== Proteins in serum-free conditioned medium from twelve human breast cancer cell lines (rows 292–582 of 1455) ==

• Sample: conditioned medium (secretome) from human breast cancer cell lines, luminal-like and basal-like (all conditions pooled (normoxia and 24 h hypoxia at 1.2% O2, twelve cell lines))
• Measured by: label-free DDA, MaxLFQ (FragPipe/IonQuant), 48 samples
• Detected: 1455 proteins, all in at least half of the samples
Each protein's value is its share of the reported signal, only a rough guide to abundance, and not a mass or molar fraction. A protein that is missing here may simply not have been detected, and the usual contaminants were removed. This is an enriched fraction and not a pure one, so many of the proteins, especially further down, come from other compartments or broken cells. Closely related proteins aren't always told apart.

T-complex protein 1 subunit epsilon (CCT5): 0.067%; Eukaryotic translation initiation factor 4H (EIF4H): 0.066%, seen in 47 of 48; Small ribosomal subunit protein uS10 (RPS20): 0.066%, seen in 42 of 48; Brain acid soluble protein 1 (BASP1): 0.066%, seen in 27 of 48; Microtubule-associated protein 4 (MAP4): 0.066%; Polyadenylate-binding protein 2 (PABPN1): 0.065%, seen in 40 of 48; Rab GDP dissociation inhibitor alpha (GDI1): 0.065%; Coronin-1B (CORO1B): 0.065%, seen in 47 of 48; Dynein light chain 1, cytoplasmic (DYNLL1): 0.065%, seen in 46 of 48; Y-box-binding protein 1 (YBX1): 0.064%; Lysosomal alpha-glucosidase (GAA): 0.064%, seen in 44 of 48; Protein CDV3 homolog (CDV3): 0.064%, seen in 45 of 48; Myosin regulatory light chain 12B (MYL12B): 0.064%, seen in 44 of 48; Ras GTPase-activating protein-binding protein 1 (G3BP1): 0.064%; Glucose-6-phosphate 1-dehydrogenase (G6PD): 0.064%; Aminopeptidase B (RNPEP): 0.064%; Cytosolic non-specific dipeptidase (CNDP2): 0.064%, seen in 47 of 48; Proteasome subunit beta type-2 (PSMB2): 0.063%, seen in 47 of 48; Ribonuclease inhibitor (RNH1): 0.063%; Peroxidasin homolog (PXDN): 0.062%, seen in 43 of 48; Carboxypeptidase E (CPE): 0.062%, seen in 38 of 48; NAD(P)H-hydrate epimerase (NAXE): 0.062%; Fumarate hydratase, mitochondrial (FH): 0.062%; Tropomyosin beta chain (TPM2): 0.062%.
D-dopachrome decarboxylase (DDT): 0.061%, seen in 47 of 48; Gelsolin (GSN): 0.061%, seen in 44 of 48; Thioredoxin domain-containing protein 5 (TXNDC5): 0.061%; Matrix Gla protein (MGP): 0.06%, seen in 37 of 48; Plastin-3 (PLS3): 0.06%, seen in 46 of 48; T-complex protein 1 subunit beta (CCT2): 0.06%, seen in 47 of 48; Actin-related protein 2/3 complex subunit 4 (ARPC4): 0.06%, seen in 47 of 48; Calcyclin-binding protein (CACYBP): 0.06%; Heterogeneous nuclear ribonucleoprotein H (HNRNPH1): 0.06%; Actin-related protein 3 (ACTR3): 0.06%; U6 snRNA-associated Sm-like protein LSm3 (LSM3): 0.06%, seen in 46 of 48; CD9 antigen (CD9): 0.06%, seen in 30 of 48; Cathepsin Z (CTSZ): 0.059%, seen in 40 of 48; Spectrin alpha chain, non-erythrocytic 1 (SPTAN1): 0.059%; Large ribosomal subunit protein uL18 (RPL5): 0.059%, seen in 45 of 48; Kinectin (KTN1): 0.059%; SERPINE1 mRNA-binding protein 1 (SERBP1): 0.058%, seen in 47 of 48; Signal recognition particle 9 kDa protein (SRP9): 0.058%, seen in 46 of 48; T-complex protein 1 subunit gamma (CCT3): 0.058%; Actin-related protein 2/3 complex subunit 1B (ARPC1B): 0.057%, seen in 47 of 48; RNA-binding protein 3 (RBM3): 0.057%, seen in 43 of 48; Cold-inducible RNA-binding protein (CIRBP): 0.056%, seen in 46 of 48; Activated RNA polymerase II transcriptional coactivator p15 (SUB1): 0.056%, seen in 46 of 48; Calumenin (CALU): 0.056%, seen in 47 of 48.
Importin subunit beta-1 (KPNB1): 0.055%; Kunitz-type protease inhibitor 2 (SPINT2): 0.055%, seen in 35 of 48; Gamma-glutamylcyclotransferase (GGCT): 0.055%, seen in 36 of 48; Protein-L-isoaspartate(D-aspartate) O-methyltransferase (PCMT1): 0.055%, seen in 46 of 48; T-complex protein 1 subunit zeta (CCT6A): 0.054%, seen in 47 of 48; Glutathione S-transferase omega-1 (GSTO1): 0.054%, seen in 42 of 48; Asparagine--tRNA ligase, cytoplasmic (NARS1): 0.054%, seen in 47 of 48; Myeloid-derived growth factor (MYDGF): 0.054%, seen in 40 of 48; Threonine--tRNA ligase 1, cytoplasmic (TARS1): 0.054%; Cysteine-rich protein 2 (CRIP2): 0.054%, seen in 44 of 48; Serine/threonine-protein phosphatase PP1-alpha catalytic subunit (PPP1CA): 0.054%; PDZ and LIM domain protein 1 (PDLIM1): 0.053%, seen in 44 of 48; Vinculin (VCL): 0.053%; Leukotriene A-4 hydrolase (LTA4H): 0.053%; N-acetylneuraminate-9-phosphate synthase (NANS): 0.053%; Barrier-to-autointegration factor (BANF1): 0.053%, seen in 47 of 48; Plectin (PLEC): 0.053%; Heterogeneous nuclear ribonucleoprotein A3 (HNRNPA3): 0.052%, seen in 47 of 48; Transforming growth factor-beta-induced protein ig-h3 (TGFBI): 0.052%, seen in 35 of 48; Methanethiol oxidase (SELENBP1): 0.052%, seen in 36 of 48; 26S proteasome non-ATPase regulatory subunit 4 (PSMD4): 0.052%, seen in 44 of 48; Tryptophan--tRNA ligase, cytoplasmic (WARS1): 0.052%; Actin-related protein 2 (ACTR2): 0.051%; Collagen alpha-1(XII) chain (COL12A1): 0.051%, seen in 36 of 48.
Epithelial cell adhesion molecule (EPCAM): 0.051%, seen in 34 of 48; Hexokinase-1 (HK1): 0.051%, seen in 46 of 48; RNA-binding protein FUS (FUS): 0.05%, seen in 46 of 48; Beta-hexosaminidase subunit alpha (HEXA): 0.05%, seen in 43 of 48; Splicing factor U2AF 65 kDa subunit (U2AF2): 0.05%, seen in 39 of 48; Nuclear migration protein nudC (NUDC): 0.05%, seen in 46 of 48; Proteasome subunit beta type-7 (PSMB7): 0.049%, seen in 45 of 48; Exportin-2 (CSE1L): 0.049%, seen in 45 of 48; Ubiquitin-ribosomal protein eS31 fusion protein (RPS27A): 0.049%, seen in 47 of 48; Pre-mRNA-processing factor 19 (PRPF19): 0.049%; Flavin reductase (NADPH) (BLVRB): 0.049%, seen in 42 of 48; Ribonuclease T2 (RNASET2): 0.049%, seen in 45 of 48; Scaffold attachment factor B1 (SAFB): 0.048%; Jupiter microtubule associated homolog 2 (JPT2): 0.048%, seen in 46 of 48; Glycine--tRNA ligase (GARS1): 0.048%, seen in 46 of 48; Lysosomal protective protein (CTSA): 0.048%, seen in 47 of 48; Peroxiredoxin-4 (PRDX4): 0.048%, seen in 47 of 48; Fibronectin (FN1): 0.048%, seen in 35 of 48; Poly(rC)-binding protein 2 (PCBP2): 0.047%, seen in 41 of 48; Septin-7 (SEPTIN7): 0.047%; Small ribosomal subunit protein eS21 (RPS21): 0.047%; NSFL1 cofactor p47 (NSFL1C): 0.047%; Protein mago nashi homolog (MAGOH): 0.047%; Hypoxanthine-guanine phosphoribosyltransferase (HPRT1): 0.047%, seen in 44 of 48.
Thioredoxin-like protein 1 (TXNL1): 0.047%, seen in 47 of 48; Peroxiredoxin-5, mitochondrial (PRDX5): 0.046%, seen in 45 of 48; CCN family member 1 (CCN1): 0.046%, seen in 35 of 48; Poly [ADP-ribose] polymerase 1 (PARP1): 0.046%, seen in 45 of 48; Synaptic vesicle membrane protein VAT-1 homolog (VAT1): 0.046%, seen in 44 of 48; Amino acid transporter heavy chain SLC3A2 (SLC3A2): 0.046%, seen in 45 of 48; Eukaryotic translation initiation factor 2 subunit 3 (EIF2S3): 0.046%; Matrin-3 (MATR3): 0.046%, seen in 43 of 48; Thioredoxin-dependent peroxide reductase, mitochondrial (PRDX3): 0.046%, seen in 47 of 48; Stanniocalcin-1 (STC1): 0.046%, seen in 33 of 48; RNA-binding protein 8A (RBM8A): 0.045%, seen in 42 of 48; Lysyl oxidase homolog 2 (LOXL2): 0.045%, seen in 24 of 48; Splicing factor 3A subunit 3 (SF3A3): 0.045%, seen in 46 of 48; Ubiquitin-like protein NEDD8 (NEDD8): 0.045%, seen in 46 of 48; Nicotinamide phosphoribosyltransferase (NAMPT): 0.045%, seen in 47 of 48; Serine-threonine kinase receptor-associated protein (STRAP): 0.045%, seen in 47 of 48; Actin-related protein 2/3 complex subunit 2 (ARPC2): 0.045%; Peptidyl-prolyl cis-trans isomerase FKBP1A (FKBP1A): 0.045%, seen in 44 of 48; Septin-2 (SEPTIN2): 0.045%; Programmed cell death 6-interacting protein (PDCD6IP): 0.045%; Protein canopy homolog 2 (CNPY2): 0.045%, seen in 46 of 48; Talin-1 (TLN1): 0.044%, seen in 47 of 48; Spectrin beta chain, non-erythrocytic 1 (SPTBN1): 0.044%; CD59 glycoprotein (CD59): 0.044%, seen in 43 of 48.
Splicing factor 3B subunit 3 (SF3B3): 0.044%; Heterogeneous nuclear ribonucleoprotein D-like (HNRNPDL): 0.044%, seen in 46 of 48; Eukaryotic translation initiation factor 3 subunit B (EIF3B): 0.044%; Catenin beta-1 (CTNNB1): 0.044%, seen in 40 of 48; Prostaglandin F2 receptor negative regulator (PTGFRN): 0.044%, seen in 37 of 48; Complement C1r subcomponent (C1R): 0.044%, seen in 27 of 48; T-complex protein 1 subunit delta (CCT4): 0.044%, seen in 47 of 48; Glyoxalase domain-containing protein 4 (GLOD4): 0.044%, seen in 47 of 48; Elongin-C (ELOC): 0.043%, seen in 46 of 48; Proteasome subunit beta type-4 (PSMB4): 0.043%, seen in 45 of 48; U1 small nuclear ribonucleoprotein A (SNRPA): 0.043%, seen in 43 of 48; Nuclear autoantigenic sperm protein (NASP): 0.043%, seen in 45 of 48; Transforming protein RhoA (RHOA): 0.043%, seen in 45 of 48; UTP--glucose-1-phosphate uridylyltransferase (UGP2): 0.043%, seen in 47 of 48; Fructose-bisphosphate aldolase C (ALDOC): 0.043%, seen in 43 of 48; Platelet-activating factor acetylhydrolase IB subunit alpha1 (PAFAH1B3): 0.043%, seen in 47 of 48; Actin-related protein 2/3 complex subunit 3 (ARPC3): 0.042%, seen in 46 of 48; Nectin-4 (NECTIN4): 0.042%, seen in 36 of 48; ELAV-like protein 1 (ELAVL1): 0.042%, seen in 47 of 48; Desmoglein-2 (DSG2): 0.042%, seen in 41 of 48; Glycogen phosphorylase, brain form (PYGB): 0.042%; Proteasome subunit beta type-3 (PSMB3): 0.042%, seen in 47 of 48; Putative hydrolase DDAH2 (DDAH2): 0.041%, seen in 47 of 48; Keratin, type II cytoskeletal 7 (KRT7): 0.041%, seen in 30 of 48.
CD81 antigen (CD81): 0.041%, seen in 39 of 48; Leucine-rich repeat-containing protein 59 (LRRC59): 0.041%, seen in 45 of 48; Splicing factor 3A subunit 1 (SF3A1): 0.041%; Small nuclear ribonucleoprotein E (SNRPE): 0.041%, seen in 38 of 48; Progranulin (GRN): 0.041%, seen in 42 of 48; Aminoacyl tRNA synthase complex-interacting multifunctional protein 1 (AIMP1): 0.041%; Soluble calcium-activated nucleotidase 1 (CANT1): 0.041%, seen in 38 of 48; Apoptosis inhibitor 5 (API5): 0.04%, seen in 44 of 48; Small ribosomal subunit protein eS8 (RPS8): 0.04%, seen in 35 of 48; F-actin-capping protein subunit alpha-2 (CAPZA2): 0.04%; Large ribosomal subunit protein uL4 (RPL4): 0.04%, seen in 41 of 48; Calsyntenin-3 (CLSTN3): 0.04%, seen in 44 of 48; Dynactin subunit 2 (DCTN2): 0.04%; 4-trimethylaminobutyraldehyde dehydrogenase (ALDH9A1): 0.039%; Ubiquitin-conjugating enzyme E2 variant 2 (UBE2V2): 0.039%, seen in 46 of 48; Eukaryotic translation initiation factor 4B (EIF4B): 0.039%, seen in 47 of 48; Septin-9 (SEPTIN9): 0.039%; Catenin alpha-1 (CTNNA1): 0.039%, seen in 36 of 48; Small ribosomal subunit protein uS3 (RPS3): 0.039%, seen in 47 of 48; Actin-like protein 6A (ACTL6A): 0.039%, seen in 47 of 48; Bifunctional purine biosynthesis protein ATIC (ATIC): 0.039%, seen in 47 of 48; Xaa-Pro dipeptidase (PEPD): 0.039%; Dynein light chain roadblock-type 1 (DYNLRB1): 0.039%, seen in 45 of 48; Dipeptidyl peptidase 1 (CTSC): 0.039%, seen in 33 of 48.
Inactive tyrosine-protein kinase 7 (PTK7): 0.039%, seen in 38 of 48; Importin-5 (IPO5): 0.039%; Fatty acid-binding protein 5 (FABP5): 0.039%, seen in 36 of 48; Platelet-activating factor acetylhydrolase IB subunit alpha2 (PAFAH1B2): 0.039%, seen in 44 of 48; Legumain (LGMN): 0.039%, seen in 45 of 48; T-complex protein 1 subunit alpha (TCP1): 0.039%; Isochorismatase domain-containing protein 1 (ISOC1): 0.038%, seen in 44 of 48; Radixin (RDX): 0.038%, seen in 44 of 48; Heat shock 70 kDa protein 13 (HSPA13): 0.038%, seen in 37 of 48; Tripeptidyl-peptidase 1 (TPP1): 0.038%, seen in 43 of 48; Eukaryotic translation initiation factor 1 (EIF1): 0.038%, seen in 44 of 48; Vesicle-associated membrane protein-associated protein B/C (VAPB): 0.038%, seen in 39 of 48; 14-3-3 protein sigma (SFN): 0.038%, seen in 36 of 48; Bifunctional glutamate/proline--tRNA ligase (EPRS1): 0.038%; Serine/threonine-protein kinase PAK 2 (PAK2): 0.037%, seen in 46 of 48; Obg-like ATPase 1 (OLA1): 0.037%, seen in 45 of 48; Nucleobindin-2 (NUCB2): 0.037%, seen in 47 of 48; Translin (TSN): 0.037%, seen in 46 of 48; ATP-dependent RNA helicase A (DHX9): 0.037%, seen in 47 of 48; Protocadherin-1 (PCDH1): 0.037%, seen in 36 of 48; Carbonic anhydrase 12 (CA12): 0.037%, seen in 31 of 48; U1 small nuclear ribonucleoprotein 70 kDa (SNRNP70): 0.037%, seen in 47 of 48; Lysine--tRNA ligase (KARS1): 0.037%, seen in 45 of 48; Lamin-B2 (LMNB2): 0.037%.
Dihydrolipoyl dehydrogenase, mitochondrial (DLD): 0.037%, seen in 44 of 48; Acylamino-acid-releasing enzyme (APEH): 0.037%, seen in 47 of 48; Small ribosomal subunit protein RACK1 (RACK1): 0.037%; Catenin delta-1 (CTNND1): 0.037%, seen in 45 of 48; Disintegrin and metalloproteinase domain-containing protein 10 (ADAM10): 0.037%, seen in 47 of 48; ATP synthase F(1) complex subunit beta, mitochondrial (ATP5F1B): 0.037%; KH domain-containing, RNA-binding, signal transduction-associated protein 1 (KHDRBS1): 0.037%, seen in 44 of 48; Chromobox protein homolog 1 (CBX1): 0.036%, seen in 44 of 48; Apoptosis-inducing factor 1, mitochondrial (AIFM1): 0.036%, seen in 44 of 48; Mesencephalic astrocyte-derived neurotrophic factor (MANF): 0.036%, seen in 45 of 48; Ubiquitin-conjugating enzyme E2 L3 (UBE2L3): 0.036%, seen in 45 of 48; UMP-CMP kinase (CMPK1): 0.036%, seen in 47 of 48; Cleavage and polyadenylation specificity factor subunit 5 (NUDT21): 0.036%, seen in 43 of 48; Protein RCC2 (RCC2): 0.036%, seen in 47 of 48; Small nuclear ribonucleoprotein Sm D1 (SNRPD1): 0.035%, seen in 25 of 48; HLA class I histocompatibility antigen, A alpha chain (HLA-A): 0.035%, seen in 36 of 48; Protein CutA (CUTA): 0.035%, seen in 39 of 48; Protein phosphatase 1G (PPM1G): 0.035%, seen in 41 of 48; Thioredoxin reductase 1, cytoplasmic (TXNRD1): 0.035%, seen in 47 of 48; Heterogeneous nuclear ribonucleoprotein R (HNRNPR): 0.035%; Acetyl-CoA acetyltransferase, cytosolic (ACAT2): 0.035%, seen in 44 of 48; Proteasome activator complex subunit 3 (PSME3): 0.035%, seen in 46 of 48; Laminin subunit gamma-1 (LAMC1): 0.035%, seen in 42 of 48; Small ribosomal subunit protein eS1 (RPS3A): 0.035%, seen in 43 of 48.
Drebrin-like protein (DBNL): 0.035%; Tumor protein D52 (TPD52): 0.035%, seen in 42 of 48; Small ribosomal subunit protein eS10 (RPS10): 0.035%, seen in 43 of 48; Jupiter microtubule associated homolog 1 (JPT1): 0.034%, seen in 45 of 48; Histone H1.5 (H1-5): 0.034%, seen in 36 of 48; AP-1 complex subunit beta-1 (AP1B1): 0.034%; Alanine--tRNA ligase, cytoplasmic (AARS1): 0.034%, seen in 46 of 48; Peptidyl-prolyl cis-trans isomerase F, mitochondrial (PPIF): 0.034%, seen in 40 of 48; Ras-related protein Rab-14 (RAB14): 0.034%, seen in 42 of 48; Latent-transforming growth factor beta-binding protein 1 (LTBP1): 0.034%, seen in 46 of 48; Stress-70 protein, mitochondrial (HSPA9): 0.034%; Insulin-like growth factor-binding protein 3 (IGFBP3): 0.034%, seen in 27 of 48; Deoxyribonuclease-2-alpha (DNASE2): 0.034%, seen in 43 of 48; N(G),N(G)-dimethylarginine dimethylaminohydrolase 1 (DDAH1): 0.034%, seen in 41 of 48; Eukaryotic translation initiation factor 2 subunit 2 (EIF2S2): 0.034%, seen in 45 of 48; Eukaryotic translation initiation factor 4 gamma 1 (EIF4G1): 0.034%, seen in 45 of 48; dCTP pyrophosphatase 1 (DCTPP1): 0.034%, seen in 41 of 48; Phosphopentomutase (PGM2): 0.033%, seen in 44 of 48; Eukaryotic translation initiation factor 2 subunit 1 (EIF2S1): 0.033%; Tumor protein D54 (TPD52L2): 0.033%, seen in 46 of 48; Calpain-1 catalytic subunit (CAPN1): 0.033%, seen in 43 of 48; Coronin-1C (CORO1C): 0.033%, seen in 46 of 48; BUB3-interacting and GLEBS motif-containing protein ZNF207 (ZNF207): 0.033%, seen in 35 of 48; Beta-1,4-galactosyltransferase 1 (B4GALT1): 0.033%, seen in 41 of 48.
Disintegrin and metalloproteinase domain-containing protein 9 (ADAM9): 0.033%, seen in 36 of 48; Biliverdin reductase A (BLVRA): 0.033%; Protein phosphatase 1 regulatory subunit 14B (PPP1R14B): 0.033%, seen in 37 of 48; 5-hydroxymethyl-dUMP N-hydrolase (DNPH1): 0.033%, seen in 40 of 48; Phosphoglucomutase-1 (PGM1): 0.033%, seen in 42 of 48; RuvB-like 2 (RUVBL2): 0.033%, seen in 47 of 48; Peptidyl-prolyl cis-trans isomerase FKBP2 (FKBP2): 0.033%, seen in 45 of 48; SUMO-activating enzyme subunit 1 (SAE1): 0.033%, seen in 45 of 48; Splicing factor 3B subunit 1 (SF3B1): 0.033%, seen in 46 of 48; Cytochrome b5 (CYB5A): 0.032%, seen in 33 of 48; Secernin-1 (SCRN1): 0.032%, seen in 44 of 48; Ras-related C3 botulinum toxin substrate 1 (RAC1): 0.032%, seen in 45 of 48; T-complex protein 1 subunit eta (CCT7): 0.032%, seen in 46 of 48; Tumor-associated calcium signal transducer 2 (TACSTD2): 0.032%, seen in 34 of 48; Phosphatidylinositol transfer protein beta isoform (PITPNB): 0.032%, seen in 44 of 48; START domain-containing protein 10 (STARD10): 0.032%, seen in 25 of 48; TATA-binding protein-associated factor 2N (TAF15): 0.032%, seen in 40 of 48; Prefoldin subunit 2 (PFDN2): 0.032%, seen in 45 of 48; Calponin-3 (CNN3): 0.032%, seen in 31 of 48; Putative phospholipase B-like 2 (PLBD2): 0.032%, seen in 36 of 48; Glucosamine-6-phosphate deaminase 1 (GNPDA1): 0.032%, seen in 44 of 48; Alpha-endosulfine (ENSA): 0.032%, seen in 41 of 48; 26S proteasome non-ATPase regulatory subunit 11 (PSMD11): 0.032%, seen in 47 of 48; Perilipin-3 (PLIN3): 0.032%, seen in 47 of 48.
Vesicle-associated membrane protein-associated protein A (VAPA): 0.032%, seen in 43 of 48; Dihydropyrimidinase-related protein 2 (DPYSL2): 0.032%, seen in 40 of 48; Low molecular weight phosphotyrosine protein phosphatase (ACP1): 0.031%, seen in 45 of 48; Protein arginine N-methyltransferase 1 (PRMT1): 0.031%, seen in 46 of 48; Staphylococcal nuclease domain-containing protein 1 (SND1): 0.031%; Lysosomal alpha-mannosidase (MAN2B1): 0.031%, seen in 46 of 48; S-methyl-5'-thioadenosine phosphorylase (MTAP): 0.031%, seen in 34 of 48; Collagen alpha-1(VI) chain (COL6A1): 0.031%, seen in 30 of 48; 26S proteasome non-ATPase regulatory subunit 2 (PSMD2): 0.031%; Splicing factor 3B subunit 5 (SF3B5): 0.031%, seen in 39 of 48; Nucleoprotein TPR (TPR): 0.031%; Phosphoserine aminotransferase (PSAT1): 0.031%, seen in 34 of 48; Coatomer subunit alpha (COPA): 0.031%, seen in 47 of 48; Activator of 90 kDa heat shock protein ATPase homolog 1 (AHSA1): 0.031%, seen in 46 of 48; Rho GDP-dissociation inhibitor 2 (ARHGDIB): 0.031%, seen in 30 of 48; Trifunctional purine biosynthetic protein adenosine-3 (GART): 0.031%, seen in 44 of 48; GMP synthase [glutamine-hydrolyzing] (GMPS): 0.031%, seen in 46 of 48; Lysosomal Pro-X carboxypeptidase (PRCP): 0.031%, seen in 41 of 48; Small ribosomal subunit protein uS7 (RPS5): 0.03%, seen in 42 of 48; Protein SEC13 homolog (SEC13): 0.03%, seen in 47 of 48; Eukaryotic translation initiation factor 1A, X-chromosomal (EIF1AX): 0.03%, seen in 44 of 48; Cytoplasmic dynein 1 intermediate chain 2 (DYNC1I2): 0.03%, seen in 46 of 48; Aspartate aminotransferase, mitochondrial (GOT2): 0.03%, seen in 38 of 48; Protein S100-A14 (S100A14): 0.03%, seen in 26 of 48.
CCN family member 3 (CCN3): 0.03%, seen in 24 of 48; Mitogen-activated protein kinase 1 (MAPK1): 0.03%, seen in 46 of 48; FACT complex subunit SPT16 (SUPT16H): 0.03%, seen in 43 of 48.